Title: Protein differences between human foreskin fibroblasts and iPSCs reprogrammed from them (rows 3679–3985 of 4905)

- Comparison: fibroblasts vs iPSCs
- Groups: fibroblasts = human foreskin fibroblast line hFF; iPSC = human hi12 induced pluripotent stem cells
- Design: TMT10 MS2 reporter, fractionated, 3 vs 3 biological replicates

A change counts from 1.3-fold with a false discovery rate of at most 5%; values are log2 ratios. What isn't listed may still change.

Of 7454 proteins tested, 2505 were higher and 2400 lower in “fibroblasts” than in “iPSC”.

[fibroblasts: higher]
symbol	accession	log2 fold change	consistent replicates	q
MON1B	Q7L1V2	+0.8	3/3	0.0004
NDUFA4	O00483	+0.8	3/3	2e-05
AMPD2	Q01433	+0.8	3/3	0.0003
STXBP1	P61764	+0.8	3/3	0.003
RIPK2	O43353	+0.8	3/3	0.0001
PGLS	O95336	+0.8	3/3	0.0001
CARD19	Q96LW7	+0.8	3/3	0.04
MTFR1L	Q9H019	+0.8	3/3	0.04
OXR1	Q8N573	+0.8	3/3	0.0002
DHRS7	Q9Y394	+0.8	3/3	0.0002
ADGRA2	Q96PE1	+0.8	3/3	0.0002
TGOLN2	O43493	+0.8	3/3	0.02
SEC24A	O95486	+0.8	3/3	0.001
QNG1	Q5T6V5	+0.8	3/3	0.0003
SNX4	O95219	+0.8	3/3	3e-05
FLOT2	Q14254	+0.8	3/3	3e-05
ENOSF1	Q7L5Y1	+0.8	3/3	0.0007
NEMF	O60524	+0.8	3/3	1e-05
BCAS3	Q9H6U6	+0.8	3/3	0.02
NDUFS4	O43181	+0.8	3/3	0.0006
ALG9	Q9H6U8	+0.8	3/3	0.0005
OSTF1	Q92882	+0.8	3/3	0.02
PPP1R2/PPP1R2B	P41236	+0.8	3/3	0.0003
IREB2	P48200	+0.8	3/3	0.0001
FHL3	Q13643	+0.8	3/3	8e-05
LRPAP1	P30533	+0.8	3/3	0.0001
PYGL	P06737	+0.8	3/3	1e-05
ERLIN2	O94905	+0.8	3/3	0.002
SEC24C	P53992	+0.8	3/3	4e-05
TM9SF1	O15321	+0.8	3/3	8e-05
ATP6V1B2	P21281	+0.8	3/3	4e-05
CRELD1	Q96HD1	+0.8	3/3	0.0009
PCMT1	P22061	+0.8	3/3	0.0002
DNPEP	Q9ULA0	+0.8	3/3	0.0002
FKBP2	P26885	+0.8	3/3	0.0006
SAR1A	Q9NR31	+0.8	3/3	0.002
GORAB	Q5T7V8	+0.8	3/3	0.002
TFE3	P19532	+0.8	3/3	0.007
KCTD12	Q96CX2	+0.8	3/3	0.0002
SNAP29	O95721	+0.8	3/3	0.005
MACROH2A1	O75367	+0.8	3/3	0.03
CLPP	Q16740	+0.8	3/3	0.004
PSEN1	P49768	+0.8	3/3	0.007
MGAT4B	Q9UQ53	+0.8	3/3	0.001
PCYT2	Q99447	+0.8	3/3	6e-05
GNB1L	Q9BYB4	+0.8	3/3	0.0004
CHID1	Q9BWS9	+0.8	3/3	0.002
DCUN1D3	Q8IWE4	+0.8	3/3	0.001
LYRM2	Q9NU23	+0.8	3/3	0.002
EXOC2	Q96KP1	+0.8	3/3	5e-05
KRIT1	O00522	+0.8	3/3	0.0004
GOLGB1	Q14789	+0.8	3/3	1e-05
TECPR2	O15040	+0.8	3/3	0.0002
SARM1	Q6SZW1	+0.8	3/3	0.0008
CNP	P09543	+0.8	3/3	1e-05
DHRS7B	Q6IAN0	+0.8	3/3	0.0008
ASCC2	Q9H1I8	+0.8	3/3	0.01
TRAPPC10	P48553	+0.8	3/3	0.005
NAPG	Q99747	+0.8	3/3	6e-05
HARS1	P12081	+0.8	3/3	0.0001
CRK	P46108	+0.8	3/3	1e-05
MIGA2	Q7L4E1	+0.8	3/3	0.008
CEP41	Q9BYV8	+0.8	3/3	0.0001
CD58	P19256	+0.8	3/3	0.0002
RALA	P11233	+0.8	3/3	4e-05
ARHGEF1	Q92888	+0.8	3/3	0.0002
SSR3	Q9UNL2	+0.8	3/3	0.001
TANC1	Q9C0D5	+0.8	3/3	0.004
TMED10	P49755	+0.8	3/3	0.002
ATP6V1D	Q9Y5K8	+0.7	3/3	0.0002
CORO1B	Q9BR76	+0.7	3/3	3e-05
DENND4C	Q5VZ89	+0.7	3/3	0.0005
KCTD1	Q719H9	+0.7	3/3	0.01
MAP2K3	P46734	+0.7	3/3	0.0002
STXBP6	Q8NFX7	+0.7	3/3	0.0002
ALG5	Q9Y673	+0.7	3/3	0.0004
AIDA	Q96BJ3	+0.7	3/3	0.0002
COPZ1	P61923	+0.7	3/3	0.0005
TPP2	P29144	+0.7	3/3	9e-05
MACROH2A2	Q9P0M6	+0.7	3/3	0.0008
NCKAP1	Q9Y2A7	+0.7	3/3	8e-05
TSC2	P49815	+0.7	3/3	3e-05
APOBEC3C	Q9NRW3	+0.7	3/3	0.003
SNTA1	Q13424	+0.7	3/3	0.003
FBXO7	Q9Y3I1	+0.7	3/3	0.01
IGF2BP2	Q9Y6M1	+0.7	3/3	0.002
WASF2	Q9Y6W5	+0.7	3/3	0.0001
THEM6	Q8WUY1	+0.7	3/3	0.003
CHKB	Q9Y259	+0.7	3/3	0.001
RDX	P35241	+0.7	3/3	4e-05
PAK2	Q13177	+0.7	3/3	3e-05
MTM1	Q13496	+0.7	3/3	0.001
ZDHHC6	Q9H6R6	+0.7	3/3	0.005
SORCS2	Q96PQ0	+0.7	3/3	0.04
NR2C2	P49116	+0.7	3/3	0.05
MFF	Q9GZY8	+0.7	3/3	0.0007
BIN3	Q9NQY0	+0.7	3/3	0.02
TIMM29	Q9BSF4	+0.7	3/3	0.009
PARVB	Q9HBI1	+0.7	3/3	0.0001
CYP20A1	Q6UW02	+0.7	3/3	0.0002
ZNF141/ZNF519/ZNF732	Q15928	+0.7	3/3	0.002
KIAA1549	Q9HCM3	+0.7	3/3	0.01
EXOC6B	Q9Y2D4	+0.7	3/3	2e-05
HSP90B1	P14625	+0.7	3/3	0.0006
RUFY3	Q7L099	+0.7	3/3	0.0006
SECISBP2L	Q93073	+0.7	3/3	0.008
BECN1	Q14457	+0.7	3/3	0.0002
GNB2	P62879	+0.7	3/3	5e-05
MGST3	O14880	+0.7	3/3	0.03
TRAF3IP2	O43734	+0.7	3/3	0.008
TXN2	Q99757	+0.7	3/3	0.03
DIRAS1	O95057	+0.7	3/3	0.0003
RASSF8	Q8NHQ8	+0.7	3/3	0.0004
LRRC57	Q8N9N7	+0.7	3/3	0.002
TCF4	P15884	+0.7	3/3	0.01
VPS13B	Q7Z7G8	+0.7	3/3	0.007
SKIC3	Q6PGP7	+0.7	3/3	3e-05
SCO2	O43819	+0.7	3/3	0.0009
ATP6V0A1	Q93050	+0.7	3/3	4e-05
MGAT2	Q10469	+0.7	3/3	0.02
SHC1	P29353	+0.7	3/3	0.0002
RMND1	Q9NWS8	+0.7	3/3	0.0006
SRP19	P09132	+0.7	3/3	0.001
RELB	Q01201	+0.7	3/3	0.005
UNC5B	Q8IZJ1	+0.7	3/3	0.0009
TLCD3A	Q8TBR7	+0.7	3/3	0.006
MMGT1	Q8N4V1	+0.7	3/3	0.01
TRAPPC3	O43617	+0.7	3/3	4e-05
ENDOG	Q14249	+0.7	3/3	0.05
POMT1	Q9Y6A1	+0.7	3/3	0.001
DNAJC1	Q96KC8	+0.7	3/3	0.002
ARHGAP5	Q13017	+0.7	3/3	0.003
DCXR	Q7Z4W1	+0.7	3/3	8e-05
SCFD2	Q8WU76	+0.7	3/3	0.01
RABL3	Q5HYI8	+0.7	3/3	0.001
MINDY3	Q9H8M7	+0.7	3/3	0.0002
YBX3	P16989	+0.7	3/3	0.02
MICAL1	Q8TDZ2	+0.7	3/3	2e-05
PFN2	C9J0J7	+0.7	3/3	0.001
ATP6V1A	P38606	+0.7	3/3	6e-05
SARS1	P49591	+0.7	3/3	0.0005
AMOT	Q4VCS5	+0.7	3/3	0.01
OXSM	Q9NWU1	+0.7	3/3	0.02
IQSEC1	Q6DN90	+0.7	3/3	0.001
GLUD1	P00367	+0.7	3/3	3e-05
CSK	P41240	+0.7	3/3	7e-05
TUBG1/TUBG2	P23258	+0.7	3/3	0.0008
NDUFS5	O43920	+0.7	3/3	0.008
EPS15	P42566	+0.7	3/3	0.0001
SIGMAR1	Q99720	+0.7	3/3	0.02
PPIP5K2	O43314	+0.7	3/3	4e-05
PDCD6IP	Q8WUM4	+0.7	3/3	2e-05
LGMN	Q99538	+0.7	3/3	0.0001
NXN	Q6DKJ4	+0.7	3/3	2e-05

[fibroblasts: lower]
gene name	protein id	log2 fold change	consistent replicates	q
MRPS6	P82932	-0.6	3/3	6e-05
FOXRED1	Q96CU9	-0.6	3/3	0.0002
RNF141	Q8WVD5	-0.6	3/3	0.003
SLC7A6OS	Q96CW6	-0.6	3/3	0.01
RPS8	P62241	-0.6	3/3	0.0002
IBTK	Q9P2D0	-0.6	3/3	0.001
MMS22L	Q6ZRQ5	-0.6	3/3	0.02
RNF10	Q8N5U6	-0.6	3/3	0.005
GALNT12	Q8IXK2	-0.6	3/3	0.001
UPF3A	Q9H1J1	-0.6	3/3	0.03
HNRNPD	Q14103	-0.6	3/3	0.005
MAP3K4	Q9Y6R4	-0.6	3/3	0.0003
NME3	Q13232	-0.6	3/3	0.04
FAM193A	P78312	-0.6	3/3	0.001
PKMYT1	Q99640	-0.6	3/3	0.02
UBL7	Q96S82	-0.6	3/3	0.0006
GLMN	Q92990	-0.6	3/3	0.02
CARNMT1	Q8N4J0	-0.6	3/3	0.0004
DDX24	Q9GZR7	-0.6	3/3	3e-05
GADD45GIP1	Q8TAE8	-0.6	3/3	9e-05
RPL13A	P40429	-0.6	3/3	0.002
BUB3	O43684	-0.6	3/3	0.03
RPL28	P46779	-0.6	3/3	0.001
NUP205	Q92621	-0.6	3/3	8e-05
TRAPPC6A	O75865	-0.6	3/3	0.004
ELOF1	P60002	-0.6	3/3	0.05
ZCCHC17	Q9NP64	-0.6	3/3	0.002
BCR	P11274	-0.6	3/3	7e-05
SETD2	Q9BYW2	-0.6	3/3	0.0004
MED6	O75586	-0.6	3/3	0.001
KCMF1	Q9P0J7	-0.6	3/3	0.0006
ANAPC4	Q9UJX5	-0.6	3/3	0.0004
MED17	Q9NVC6	-0.6	3/3	0.0002
SRSF6	Q13247	-0.6	3/3	7e-05
MAP4K3	Q8IVH8	-0.6	3/3	0.005
GSKIP	Q9P0R6	-0.6	3/3	0.03
LRIF1	Q5T3J3	-0.6	3/3	0.004
ETNK1	Q9HBU6	-0.6	3/3	0.04
STK38L	Q9Y2H1	-0.6	3/3	0.006
RCC1	P18754	-0.6	3/3	0.001
MLLT10	P55197	-0.6	3/3	0.0009
NUP107	P57740	-0.6	3/3	7e-05
ATP1A1	P05023	-0.6	3/3	7e-05
TRAP1	Q12931	-0.6	3/3	0.01
CWC25	Q9NXE8	-0.6	3/3	0.0005
BRD1	O95696	-0.6	3/3	0.002
LSM12	Q3MHD2	-0.6	3/3	0.002
PRKRIP1	Q9H875	-0.6	3/3	0.0003
ASNSD1	U3KQP1	-0.6	3/3	0.01
VARS2	Q5ST30	-0.6	3/3	0.008
NUDCD1	Q96RS6	-0.6	3/3	9e-05
PRPF19	Q9UMS4	-0.6	3/3	5e-05
RAB13	P51153	-0.6	3/3	0.0001
SEPTIN6	Q14141	-0.6	3/3	0.003
UBXN2B	Q14CS0	-0.6	3/3	0.003
AMMECR1	Q9Y4X0	-0.6	3/3	0.002
NUP155	O75694	-0.6	3/3	6e-05
BID	P55957	-0.6	3/3	0.002
DMXL1	Q9Y485	-0.6	3/3	0.0004
NUDC	Q9Y266	-0.6	3/3	0.0008
RPAP1	Q9BWH6	-0.6	3/3	0.004
TFIP11	Q9UBB9	-0.6	3/3	0.0002
DNAAF5	Q86Y56	-0.6	3/3	0.0003
FRMD3	A2A2Y4	-0.6	3/3	0.04
PUM1	Q14671	-0.6	3/3	0.004
NOCT	Q9UK39	-0.6	3/3	0.005
GALNT1	Q10472	-0.6	3/3	0.0008
RPS20	P60866	-0.6	3/3	0.0002
MRPS24	Q96EL2	-0.6	3/3	0.02
ANKRD40	Q6AI12	-0.6	3/3	0.02
CCAR2	Q8N163	-0.6	3/3	0.0002
HSCB	Q8IWL3	-0.6	3/3	0.004
MARCHF7	Q9H992	-0.6	3/3	0.002
CNNM3	Q8NE01	-0.6	3/3	0.01
CDC26	Q8NHZ8	-0.6	3/3	0.04
NCAPH	Q15003	-0.6	3/3	0.0001
TLK1	Q9UKI8	-0.6	3/3	0.0004
INA	Q16352	-0.6	3/3	0.0002
PDS5A	Q29RF7	-0.6	3/3	0.0003
ZNF384	Q8TF68	-0.6	3/3	0.01
CMAS	Q8NFW8	-0.6	3/3	0.003
PYM1	Q9BRP8	-0.6	3/3	0.003
TCERG1	O14776	-0.6	3/3	0.002
PDK3	Q15120	-0.6	3/3	0.003
BAK1	Q16611	-0.6	3/3	0.008
ZNF768	Q9H5H4	-0.6	3/3	0.02
TRIM33	Q9UPN9	-0.6	3/3	0.0002
BRMS1L	Q5PSV4	-0.6	3/3	0.003
RRP36	Q96EU6	-0.6	3/3	0.001
PTRH2	Q9Y3E5	-0.6	3/3	0.002
KIF18B	Q86Y91	-0.6	3/3	0.006
RPS25	P62851	-0.6	3/3	0.0005
CDK13	Q14004	-0.6	3/3	0.007
OAT	P04181	-0.6	3/3	7e-05
SHMT2	P34897	-0.6	3/3	6e-05
ANKS1A	Q92625	-0.6	3/3	0.003
ACSS3	Q9H6R3	-0.6	3/3	0.01
RPS6	P62753	-0.6	3/3	0.0004
SAFB2	Q14151	-0.6	3/3	0.0002
RPL19	P84098	-0.6	3/3	0.002
RPL22L1	Q6P5R6	-0.6	3/3	0.01
BOD1L1	Q8NFC6	-0.6	3/3	0.0001
CNOT7	Q9UIV1	-0.6	3/3	0.004
FMNL2	Q96PY5	-0.6	3/3	0.0007
AGO1	Q9UL18	-0.6	3/3	0.002
RPS15	P62841	-0.6	3/3	0.002
PHB2	Q99623	-0.6	3/3	8e-05
NIPBL	Q6KC79	-0.6	3/3	7e-05
MID1IP1	Q9NPA3	-0.6	3/3	0.003
SYNE2	Q8WXH0	-0.6	3/3	0.0001
G3BP2	Q9UN86	-0.6	3/3	0.01
VWA1	Q6PCB0	-0.6	3/3	0.004
RNASEH2C	Q8TDP1	-0.6	3/3	0.02
UBE2T	Q9NPD8	-0.6	3/3	0.006
DIMT1	Q9UNQ2	-0.6	3/3	0.0003
SRPK1	Q96SB4	-0.6	3/3	0.002
UQCRC1	P31930	-0.6	3/3	6e-05
POLR2E	P19388	-0.6	3/3	0.003
PRKCI	P41743	-0.6	3/3	0.003
GART	P22102	-0.6	3/3	0.002
LEO1	Q8WVC0	-0.6	3/3	0.003
GPATCH1	Q9BRR8	-0.6	3/3	0.0003
RBFA	Q8N0V3	-0.6	3/3	0.03
MRPS27	Q92552	-0.6	3/3	0.0001
NONO	Q15233	-0.6	3/3	9e-05
PM20D2	Q8IYS1	-0.6	3/3	0.0005
DDX51	Q8N8A6	-0.6	3/3	0.0004
MAP3K7	O43318	-0.6	3/3	0.0005
PRPF8	Q6P2Q9	-0.6	3/3	9e-05
EWSR1	Q01844	-0.6	3/3	0.0002
WDR77	Q9BQA1	-0.6	3/3	0.004
SNRNP70	P08621	-0.6	3/3	0.0002
TBC1D22B	Q9NU19	-0.5	3/3	0.008
SIRT5	Q9NXA8	-0.5	3/3	0.0008
SMC1A	Q14683	-0.5	3/3	0.0001
ELOA	Q14241	-0.5	3/3	0.0007
NCBP2	P52298	-0.5	3/3	0.0001
CDC34	P49427	-0.5	3/3	0.0005
BRAF	P15056	-0.5	3/3	0.02
CASKIN2	Q8WXE0	-0.5	3/3	0.0007
EPHA7	Q15375	-0.5	3/3	0.008
MARS1	P56192	-0.5	3/3	0.0008
LSM6	P62312	-0.5	3/3	0.0003
DDX54	Q8TDD1	-0.5	3/3	0.001
ANAPC7	Q9UJX3	-0.5	3/3	8e-05
U2SURP	O15042	-0.5	3/3	8e-05
ABLIM1	O14639	-0.5	3/3	0.008
PTBP1	P26599	-0.5	3/3	0.0003
APOO	Q9BUR5	-0.5	3/3	0.04
IMPDH2	P12268	-0.5	3/3	0.0001
RPL35	P42766	-0.5	3/3	0.01
TIAM1	Q13009	-0.5	3/3	0.02
BRPF1	P55201	-0.5	3/3	0.0008